Title: Arabidopsis thaliana Heat shock 70 kDa protein 17 (HSP70-17) [F4JMJ1]

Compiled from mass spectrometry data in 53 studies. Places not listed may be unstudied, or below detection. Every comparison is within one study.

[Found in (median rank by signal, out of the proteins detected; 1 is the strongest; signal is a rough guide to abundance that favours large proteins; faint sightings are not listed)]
- cell suspension culture | #370 of 4800 (1 study)
- cultured cells | #640 of 3500 (3 studies, 610 to 2100)
- root | #910 of 5700 (6 studies, 440 to 1500)
- leaf epidermis | #830 of 3700 (1 study)
- leaf epidermis (Arabidopsis thaliana with Fusarium graminearum) | #850 of 3600 (1 study)
- seed | #1300 of 7800 (1 study)
- seedling | #1100 of 4700 (15 studies, middle half 920 to 1600)
- leaf trichomes | #540 of 940 (1 study)
- dry seed | #1000 of 2800 (1 study)
- shoot | #1400 of 4400 (5 studies, 780 to 2200)
- rosette | #1400 of 3800 (3 studies, 1100 to 1600)
- whole plant | #1600 of 4800 (4 studies, 1300 to 1900)
- leaf | #1300 of 2800 (11 studies, middle half 590 to 1400)
- mature pollen | #1600 of 3700 (1 study)
- seedling (Arabidopsis thaliana with Actinacidiphila cocklensis) | #1500 of 2400 (1 study)

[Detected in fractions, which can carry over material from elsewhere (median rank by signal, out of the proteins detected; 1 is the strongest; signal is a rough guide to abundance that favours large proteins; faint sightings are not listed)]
- hypocotyl, cytosol | #290 of 2900 (1 study)
- seed, polysomes | #750 of 5300 (1 study)
- cell suspension culture, soluble fraction | #970 of 6000 (1 study)
- seed, monosomes | #1100 of 6300 (1 study)
- inflorescence, nuclei-enriched extract | #800 of 3200 (1 study)

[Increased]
- leaves of Arabidopsis thaliana; amiNAA10 knockdown vs wild type: 1.9× (n=3)
- apoplastic cell wall-associated proteins extracted with CaCl2 from rosettes of Arabidopsis thaliana accession Col-0; cold acclimation vs non-acclimated: 2× (n=4)